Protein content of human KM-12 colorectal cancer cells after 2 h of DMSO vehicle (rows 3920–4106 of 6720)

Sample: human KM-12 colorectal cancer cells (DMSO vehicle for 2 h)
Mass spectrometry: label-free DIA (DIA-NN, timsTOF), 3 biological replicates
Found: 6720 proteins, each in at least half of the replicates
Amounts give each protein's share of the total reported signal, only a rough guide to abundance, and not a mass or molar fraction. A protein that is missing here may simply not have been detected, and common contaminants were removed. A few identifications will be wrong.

Serine palmitoyltransferase 2 (SPTLC2): 30 ppm; Protein odr-4 homolog (ODR4): 30 ppm; Patatin-like phospholipase domain-containing protein 6 (PNPLA6): 30 ppm; Zinc finger protein 24 (ZNF24): 30 ppm; Dystroglycan 1 (DAG1): 30 ppm; Syntaxin-4 (STX4): 30 ppm; Cytospin-A (SPECC1L): 30 ppm; HLA class I histocompatibility antigen, B alpha chain (HLA-B): 30 ppm; Protein Hook homolog 1 (HOOK1): 30 ppm; TATA-box-binding protein (TBP): 30 ppm.
Cell division cycle protein 16 homolog (CDC16): 30 ppm; UPF0696 protein C11orf68 (C11orf68): 30 ppm; Protein FAM3A (FAM3A): 30 ppm; Ubiquitin-conjugating enzyme E2 G2 (UBE2G2): 30 ppm; Caspase activity and apoptosis inhibitor 1 (CAAP1): 30 ppm; Methyl-CpG-binding domain protein 2 (MBD2): 30 ppm; Serine/threonine-protein kinase tousled-like 2 (TLK2): 30 ppm; MAX gene-associated protein (MGA): 30 ppm; TGF-beta-activated kinase 1 and MAP3K7-binding protein 1 (TAB1): 30 ppm; Mediator of RNA polymerase II transcription subunit 20 (MED20): 30 ppm.
AFG1-like ATPase (AFG1L): 30 ppm; Ras-related protein Rab-27B (RAB27B): 30 ppm; E3 ubiquitin-protein ligase Itchy homolog (ITCH): 29 ppm; M-phase phosphoprotein 6 (MPHOSPH6): 29 ppm; Serine/threonine-protein phosphatase 6 regulatory subunit 1 (PPP6R1): 29 ppm; Inositol polyphosphate 5-phosphatase OCRL (OCRL): 29 ppm; BAG family molecular chaperone regulator 5 (BAG5): 29 ppm; Endoribonuclease Dicer (DICER1): 29 ppm; Trafficking protein particle complex subunit 6B (TRAPPC6B): 29 ppm; Kinesin-like protein KIF16B (KIF16B): 29 ppm.
Uncharacterized protein C19orf47 (C19orf47): 29 ppm; Target of rapamycin complex subunit LST8 (MLST8): 29 ppm; GH3 domain-containing protein (GHDC): 29 ppm; Histone chaperone ASF1B (ASF1B): 29 ppm; UL16-binding protein 2 (ULBP2): 29 ppm; Dual specificity protein kinase CLK3 (CLK3): 29 ppm; Protein FAM83G (FAM83G): 29 ppm; Trafficking protein particle complex subunit 5 (TRAPPC5): 29 ppm; Muscleblind-like protein 2 (MBNL2): 29 ppm; Tripartite motif-containing protein 2 (TRIM2): 29 ppm.
Origin recognition complex subunit 3 (ORC3): 29 ppm; 2-methoxy-6-polyprenyl-1,4-benzoquinol methylase, mitochondrial (COQ5): 29 ppm; Disheveled-associated activator of morphogenesis 1 (DAAM1): 29 ppm; Ubiquitin carboxyl-terminal hydrolase 47 (USP47): 29 ppm; Acetyl-coenzyme A synthetase, cytoplasmic (ACSS2): 29 ppm; Probable ATP-dependent RNA helicase DHX40 (DHX40): 29 ppm; Lysine-specific demethylase 5C (KDM5C): 29 ppm; Glutamine amidotransferase-like class 1 domain-containing protein 3, mitochondrial (GATD3): 29 ppm; Unconventional myosin-Vc (MYO5C): 29 ppm; Ras-related protein Rap-2c (RAP2C): 29 ppm.
Suppressor of tumorigenicity 14 protein (ST14): 29 ppm; Very long chain fatty acid elongase 1 (ELOVL1): 29 ppm; Esterase OVCA2 (OVCA2): 29 ppm; Bridging integrator 3 (BIN3): 29 ppm; Polyhomeotic-like protein 3 (PHC3): 29 ppm; Aftiphilin (AFTPH): 29 ppm; Mitochondrial fission process protein 1 (MTFP1): 29 ppm; RNA-binding protein 33 (RBM33): 29 ppm; SNF-related serine/threonine-protein kinase (SNRK): 29 ppm; Cytosolic iron-sulfur assembly component 2A (CIAO2A): 29 ppm.
Galactokinase (GALK1): 29 ppm; DnaJ homolog subfamily C member 21 (DNAJC21): 29 ppm; Tripartite motif-containing protein 26 (TRIM26): 29 ppm; LIM and senescent cell antigen-like-containing domain protein 1 (LIMS1): 29 ppm; Intermembrane lipid transfer protein VPS13D (VPS13D): 29 ppm; Clarin-3 (CLRN3): 29 ppm; Pleckstrin homology domain-containing family G member 6 (PLEKHG6): 29 ppm; Caspase-3 (CASP3): 29 ppm; Nonsense-mediated mRNA decay factor SMG7 (SMG7): 29 ppm; COP9 signalosome complex subunit 7a (COPS7A): 29 ppm.
ATPase family AAA domain-containing protein 5 (ATAD5): 29 ppm; MAPK regulated corepressor interacting protein 2 (MCRIP2): 29 ppm; Gasdermin-B (GSDMB): 29 ppm; Serine incorporator 1 (SERINC1): 29 ppm; Transmembrane and ubiquitin-like domain-containing protein 1 (TMUB1): 29 ppm; Protein NEDD1 (NEDD1): 29 ppm; Dual specificity mitogen-activated protein kinase kinase 2 (MAP2K2): 29 ppm; CDK5 and ABL1 enzyme substrate 1 (CABLES1): 29 ppm; Paired amphipathic helix protein Sin3b (SIN3B): 29 ppm; Mitochondrial inner membrane m-AAA protease component paraplegin (SPG7): 29 ppm.
Protein HTATIP2 (HTATIP2): 29 ppm; Integrator complex subunit 8 (INTS8): 29 ppm; Transcription elongation factor SPT4 (SUPT4H1): 29 ppm; Xyloside xylosyltransferase 1 (XXYLT1): 29 ppm; Sialin (SLC17A5): 29 ppm; High mobility group protein HMGI-C (HMGA2): 29 ppm; Zinc finger protein 629 (ZNF629): 29 ppm; Protein PML (PML): 29 ppm; Putative WAS protein family homolog 3 (WASH3P/WASH2P): 29 ppm; Histone acetyltransferase KAT8 (KAT8): 29 ppm.
Inactive ubiquitin thioesterase OTULINL (OTULINL): 29 ppm; [Pyruvate dehydrogenase [acetyl-transferring]]-phosphatase 1, mitochondrial (PDP1): 29 ppm; Rho-related GTP-binding protein RhoG (RHOG): 29 ppm; PWWP domain-containing protein 2A (PWWP2A): 29 ppm; RNA-binding protein 27 (RBM27): 29 ppm; Ras-related protein Rab-5A (RAB5A): 29 ppm; Ankycorbin (RAI14): 29 ppm; Coronin-7 (CORO7): 29 ppm; Caspase-8 (CASP8): 29 ppm; TBC1 domain family member 15 (TBC1D15): 29 ppm.
Casein kinase I isoform epsilon (CSNK1E): 29 ppm; Cyclin-dependent kinases regulatory subunit 2 (CKS2): 29 ppm; Mitochondrial ribosome-associated GTPase 1 (MTG1): 29 ppm; Cyclin-dependent kinases regulatory subunit 1 (CKS1B): 29 ppm; Twinkle mtDNA helicase (TWNK): 29 ppm; Nuclear distribution protein nudE homolog 1 (NDE1): 29 ppm; Interferon-related developmental regulator 1 (IFRD1): 29 ppm; UDP-galactose translocator (SLC35A2): 29 ppm; Rab3 GTPase-activating protein non-catalytic subunit (RAB3GAP2): 29 ppm; DNA-directed RNA polymerase II subunit RPB11-a (POLR2J): 29 ppm.
Tyrosine-protein kinase JAK1 (JAK1): 29 ppm; Zinc finger MYM-type protein 4 (ZMYM4): 29 ppm; Alanine--tRNA ligase, mitochondrial (AARS2): 29 ppm; DNA-directed RNA polymerase III subunit RPC7 (POLR3G): 29 ppm; Short/branched chain specific acyl-CoA dehydrogenase, mitochondrial (ACADSB): 29 ppm; Gamma-glutamyl hydrolase (GGH): 28 ppm; Beta-mannosidase (MANBA): 28 ppm; HEAT repeat-containing protein 5A (HEATR5A): 28 ppm; 18S rRNA aminocarboxypropyltransferase (TSR3): 28 ppm; Progranulin (GRN): 28 ppm.
Pleckstrin homology domain-containing family A member 5 (PLEKHA5): 28 ppm; HEAT repeat-containing protein 5B (HEATR5B): 28 ppm; Pterin-4-alpha-carbinolamine dehydratase (PCBD1): 28 ppm; Coiled-coil domain-containing protein 186 (CCDC186): 28 ppm; Polycomb complex protein BMI-1 (BMI1): 28 ppm; Probable serine carboxypeptidase CPVL (CPVL): 28 ppm; Pseudouridylate synthase TRUB1 (TRUB1): 28 ppm; Casein kinase I isoform gamma-1 (CSNK1G1): 28 ppm; Deoxyhypusine hydroxylase (DOHH): 28 ppm; Synaptosomal-associated protein 29 (SNAP29): 28 ppm.
Origin recognition complex subunit 4 (ORC4): 28 ppm; Actin-related protein 8 (ACTR8): 28 ppm; ADP-ribose pyrophosphatase, mitochondrial (NUDT9): 28 ppm; Plexin-B2 (PLXNB2): 28 ppm; UL16-binding protein 3 (ULBP3): 28 ppm; Histone H3.1 (H3C1): 28 ppm; Melanophilin (MLPH): 28 ppm; ATP-dependent DNA/RNA helicase DHX36 (DHX36): 28 ppm; Kinesin-like protein KIF1B (KIF1B): 28 ppm; Rab-like protein 3 (RABL3): 28 ppm.
Acid ceramidase (ASAH1): 28 ppm; Zinc finger protein 706 (ZNF706): 28 ppm; NCK-interacting protein with SH3 domain (NCKIPSD): 28 ppm; tRNA (guanine(6)-N(2))-methyltransferase THUMP3 (THUMPD3): 28 ppm; Receptor expression-enhancing protein 4 (REEP4): 28 ppm; Sorting nexin-17 (SNX17): 28 ppm; Pyruvate dehydrogenase phosphatase regulatory subunit, mitochondrial (PDPR): 28 ppm; Protein MEMO1 (MEMO1): 28 ppm; MAP kinase-activating death domain protein (MADD): 28 ppm; Target of Myb1 membrane trafficking protein (TOM1): 28 ppm.
Tripartite motif-containing protein 14 (TRIM14): 28 ppm; BTB/POZ domain-containing protein 2 (BTBD2): 28 ppm; Histone-lysine N-methyltransferase SETD1A (SETD1A): 28 ppm; FAD-dependent oxidoreductase domain-containing protein 1 (FOXRED1): 28 ppm; Soluble lamin-associated protein of 75 kDa (FAM169A): 28 ppm; Protein sel-1 homolog 3 (SEL1L3): 28 ppm; G2/mitotic-specific cyclin-B2 (CCNB2): 28 ppm; HAUS augmin-like complex subunit 8 (HAUS8): 28 ppm; NK-tumor recognition protein (NKTR): 28 ppm; Synapse-associated protein 1 (SYAP1): 28 ppm.
N-acetyltaurine hydrolase (PTER): 28 ppm; Peroxisomal ATPase PEX6 (PEX6): 28 ppm; Angio-associated migratory cell protein (AAMP): 28 ppm; Ubiquitin-conjugating enzyme E2 Z (UBE2Z): 28 ppm; Glutamate-rich protein 1 (ERICH1): 28 ppm; Cell cycle control protein 50A (TMEM30A): 28 ppm; G patch domain-containing protein 8 (GPATCH8): 28 ppm; Cdc42 effector protein 1 (CDC42EP1): 28 ppm; Non-structural maintenance of chromosomes element 1 homolog (NSMCE1): 28 ppm; Ester hydrolase C11orf54 (C11orf54): 28 ppm.
Sterile alpha motif domain-containing protein 1 (SAMD1): 28 ppm; Intraflagellar transport protein 27 homolog (IFT27): 28 ppm; Microprocessor complex subunit DGCR8 (DGCR8): 28 ppm; Zinc finger MIZ domain-containing protein 2 (ZMIZ2): 28 ppm; Striatin-3 (STRN3): 28 ppm; Zinc finger and BTB domain-containing protein 21 (ZBTB21): 28 ppm; Succinate-semialdehyde dehydrogenase, mitochondrial (ALDH5A1): 28 ppm; FERM, ARHGEF and pleckstrin domain-containing protein 1 (FARP1): 28 ppm; Very-long-chain (3R)-3-hydroxyacyl-CoA dehydratase 2 (HACD2): 28 ppm; Plasma alpha-L-fucosidase (FUCA2): 28 ppm.
Non-structural maintenance of chromosomes element 3 homolog (NSMCE3): 28 ppm; Histone acetyltransferase KAT2A (KAT2A): 28 ppm; AT-rich interactive domain-containing protein 3B (ARID3B): 28 ppm; Torsin-1A (TOR1A): 28 ppm; Beta-parvin (PARVB): 28 ppm; Oxysterol-binding protein 2 (OSBP2): 28 ppm; Programmed cell death protein 2 (PDCD2): 28 ppm.